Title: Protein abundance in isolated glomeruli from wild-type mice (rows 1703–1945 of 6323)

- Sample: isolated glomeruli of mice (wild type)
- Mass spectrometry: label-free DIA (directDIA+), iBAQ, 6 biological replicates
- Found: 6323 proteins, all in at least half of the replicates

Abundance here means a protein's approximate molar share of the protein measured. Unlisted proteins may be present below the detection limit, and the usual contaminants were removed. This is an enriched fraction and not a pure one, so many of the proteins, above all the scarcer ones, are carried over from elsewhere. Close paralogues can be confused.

gene	amount (ppm)	usual location
Rhot1	29	mitochondrion
Hmbox1	29	nucleus and cytoplasm
Hdgfl3	29	nucleus
Git2	29	
Ctsl	29	lysosome and apical cell membrane
Vil1	29	cytoplasm and cytoskeleton
Gphn	29	postsynaptic cell membrane and cell membrane
Rbm17	29	nucleus
Puf60	29	nucleus
Cmas	29	nucleus
Pabpc4	29	
Raph1	29	
Mrps6	29	mitochondrion
Kdr	29	cell junction and endoplasmic reticulum
Rbms2	29	nucleus
Etf1	29	cytoplasm
C4bpa	29	secreted
Anks1a	28	cytoplasm and cell projection
Tuba4a	28	cytoplasm and cytoskeleton
Ptpn11	28	cytoplasm
Micos13	28	mitochondrion
Ssrp1	28	nucleus and chromosome
Cpne2	28	cytoplasm and nucleus
Uba2	28	cytoplasm and nucleus
Aco1	28	cytoplasm and cytosol
Ranbp3	28	cytoplasm and nucleus
Fdx2	28	mitochondrion
Sec31a	28	cytoplasm and cytoplasmic vesicle
Znf512	28	nucleus
Srrm2	28	nucleus
Tek	28	cell membrane and cell junction
Taf15	28	
Rab13	28	cell membrane and cytoplasmic vesicle membrane
Strap	28	cytoplasm and nucleus
Commd8	28	cytoplasm and nucleus
Supt5h	28	nucleus
Elob	28	nucleus
Trim56	28	cytoplasm
Smap	28	
FAM120A	28	cytoplasm and cell membrane
Top2b	28	nucleus and nucleolus
Bcat2	28	mitochondrion
Mrpl13	28	mitochondrion
Ntn4	28	secreted and extracellular space
Armc1	28	cytoplasm and mitochondrion
Ppm1g	28	nucleus and membrane
Ptgs1	28	microsome membrane and endoplasmic reticulum
Mthfd1	28	cytoplasm
Dhrs1	28	endoplasmic reticulum
Commd5	28	nucleus and cytoplasm
Rps6ka4	28	nucleus
Mndal	28	nucleus
Tmed10	28	endoplasmic reticulum and Golgi
Sec11a	28	endoplasmic reticulum
Fgb	28	secreted
Ces1f	28	lipid droplet and cytoplasm
Pnn	28	nucleus and cell junction
Plxnb1	28	cell membrane
Rpp25l	28	nucleus
Pdgfrb	27	cell membrane and cytoplasmic vesicle
Lrrc1	27	cytoplasm and membrane
Capn1	27	cytoplasm and cell membrane
Hars1	27	cytoplasm
Mbd3	27	nucleus and chromosome
Ptk2	27	cell junction and focal adhesion
Pdhx	27	mitochondrion
Cbr4	27	mitochondrion
Setd7	27	nucleus and chromosome
Tmem123	27	membrane
Chmp2b	27	cytoplasm and cytosol
Fbln5	27	secreted and extracellular space
Fscn1	27	cytoplasm and cytosol
Glyr1	27	nucleus and chromosome
Gucy1a1	27	cytoplasm
Tomm7	27	mitochondrion
Tomm34	27	cytoplasm and mitochondrion
Septin10	27	cytoplasm and cytoskeleton
Ado	27	
Ppme1	27	
Epn2	27	cytoplasm
Pdap1	27	
Naxe	27	mitochondrion and secreted
Wtip	27	cell junction and focal adhesion
Arhgef7	27	cell junction and focal adhesion
Slc12a2	27	basolateral cell membrane
Dpy30	27	nucleus and Golgi
Slc3a2	27	apical cell membrane and cell membrane
Triobp	27	nucleus and cytoplasm
Rrs1	27	nucleus and nucleolus
Fcgrt	26	cell membrane and endosome membrane
Dlg3	26	
Bloc1s4	26	cytoplasm
Igkv14-126	26	
Pag1	26	cell membrane
Rbm25	26	nucleus and cytoplasm
Pfdn4	26	
Nol7	26	nucleus and nucleolus
Api5	26	nucleus and cytoplasm
Mzt1	26	cytoplasm and cytoskeleton
Mecr	26	mitochondrion
Rnf181	26	
Aak1	26	cell membrane and membrane
Nfib	26	nucleus
Abcf1	26	cytoplasm and nucleus
Cpsf6	26	nucleus and nucleoplasm
Slc30a1	26	cell membrane and basolateral cell membrane
Rack1	26	cell membrane and cytoplasm
Fmr1	26	cytoplasm and cytoplasmic ribonucleoprotein granule
Lama3	26	secreted and extracellular space
Sdf4	26	Golgi
Bcar1	26	cell junction and focal adhesion
Ahsa1	26	cytoplasm and cytosol
Sec23b	26	cytoplasmic vesicle and copii-coated vesicle membrane
Ivd	26	mitochondrion
Raver1	26	nucleus and cytoplasm
Flii	26	nucleus and cytoplasm
Gripap1	26	early endosome membrane and recycling endosome membrane
Arhgap23	26	
Pcdh1	26	
Rock2	26	cytoplasm and cell membrane
Ldb3	26	cytoplasm and perinuclear region
Calu	26	endoplasmic reticulum and Golgi
Klc4	25	cytoplasm and cytoskeleton
Ccdc47	25	endoplasmic reticulum and rough endoplasmic reticulum membrane
Nol3	25	cytoplasm and mitochondrion
Gpd1	25	cytoplasm
Znf185	25	cytoplasm and cytoskeleton
Tinag	25	
Nosip	25	cytoplasm and nucleus
Eif3k	25	nucleus and cytoplasm
Cpne3	25	nucleus and cytoplasm
Rpa3	25	nucleus
Ppp3r1	25	cytoplasm and cytosol
Gatc	25	mitochondrion
Jcad	25	cell junction and adherens junction
Psmb7	25	cytoplasm and nucleus
Snx15	25	cytoplasm and membrane
Mgmt	25	nucleus
Robo1	25	cell membrane and cell projection
Vamp5	25	cell membrane and endomembrane system
Ctcf	25	nucleus and nucleoplasm
Gpx3	25	secreted
Lrp1	25	cell membrane and membrane
Pdcd6	25	endoplasmic reticulum and cytoplasmic vesicle
Yars1	25	cytoplasm and nucleus
Ndufb8	25	mitochondrion
Spag9	25	cytoplasm and perinuclear region
C8g	25	secreted and target cell membrane
Wipf1	25	cytoplasmic vesicle and cytoplasm
Tomm70	25	mitochondrion
Pbx2	25	nucleus
Xaf1	25	cytoplasm and nucleus
Mme	25	cell membrane
Reps1	25	membrane and clathrin-coated pit
Fkbp8	25	mitochondrion
Sh3kbp1	25	cytoplasm and cytoskeleton
Sf3a2	25	nucleus
Kctd12b	25	
Ncoa5	24	nucleus
Opa1	24	mitochondrion
Eif4g2	24	
Ddx46	24	nucleus and cajal body
Ebf1	24	nucleus
Mrps23	24	mitochondrion
Serpini1	24	secreted and cytoplasmic vesicle
Hmbs	24	cytoplasm and cytosol
Hprt1	24	cytoplasm
Etfdh	24	mitochondrion
Nfu1	24	mitochondrion and cytoplasm
Dkc1	24	nucleus and nucleolus
Taco1	24	mitochondrion
Polr2d	24	nucleus
Eci2	24	mitochondrion and peroxisome
Csnk2a2	24	nucleus and cytoplasm
Lpl	24	cell membrane and secreted
Aspscr1	24	endomembrane system and endoplasmic reticulum
Bdh2	24	cytoplasm
Mtdh	24	endoplasmic reticulum and nucleus
Gtf2i	24	cytoplasm and nucleus
Rtn3	24	endoplasmic reticulum and Golgi
Acox1	24	peroxisome
Mix23	24	
Stx2	24	membrane
Frmd8	24	cytoplasm and cytosol
Sart1	24	nucleus
Dag1	24	secreted and extracellular space
Gimap1	24	endoplasmic reticulum and Golgi
Med19	24	nucleus
Rela	24	nucleus and cytoplasm
Gmpr	24	
Fabp3	24	cytoplasm
Lypla1	24	cytoplasm and cell membrane
Mapkapk2	24	cytoplasm and nucleus
Ccar2	24	nucleus and cytoplasm
Pgam2	24	
Glul	24	cytoplasm and cytosol
Rnf114	24	cytoplasm and nucleus
Pten	24	cytoplasm and nucleus
Vta1	24	cytoplasm and endosome membrane
Enpp4	24	cell membrane
Sdcbp	23	cell junction and focal adhesion
Mars1	23	cytoplasm and cytosol
Nup93	23	nucleus and nuclear pore complex
D17h6s53e	23	
Hmox2	23	microsome membrane and endoplasmic reticulum
Ptp4a2	23	cell membrane and early endosome
Mycbp	23	cytoplasm and nucleus
Atp1b1	23	cell membrane and apical cell membrane
Bgn	23	secreted and extracellular space
Fut11	23	endoplasmic reticulum
Mapre2	23	cytoplasm and cytoskeleton
Plekho1	23	cell membrane and nucleus
Mrps33	23	mitochondrion
Nek7	23	nucleus and cytoplasm
Ndufs4	23	mitochondrion
Smg6	23	nucleus and nucleolus
Wipf2	23	cytoplasm and cytoskeleton
Cracr2b	23	
Gas2	23	cytoplasm and cytoskeleton
Nenf	23	secreted and extracellular space
Cttnbp2nl	23	cell projection and lamellipodium
Pde6d	23	cytoplasm and cytosol
H2-T23	23	membrane
Wtap	23	nucleus and nucleoplasm
Ppp1ca	23	cytoplasm and nucleus
Dusp23	23	cytoplasm and cytosol
Gspt1	23	
Serpina3k	23	secreted
Scfd1	23	cytoplasm and endoplasmic reticulum
Cgnl1	23	cell junction and tight junction
Dnm1l	23	cytoplasm and cytosol
Tubb2b	23	cytoplasm and cytoskeleton
Mob1a	23	
Abi2	23	cell projection and lamellipodium
Nudcd2	23	chromosome and centromere
Cnbp	23	nucleus and cytoplasm
Dlc1	23	cytoplasm and cell junction
Rimoc1	23	cytoplasm and cytosol
Tln2	22	cytoplasm and cell junction
Pnkp	22	nucleus
Ephx1	22	microsome membrane and endoplasmic reticulum
Dcxr	22	membrane and apical cell membrane
Ppfia1	22	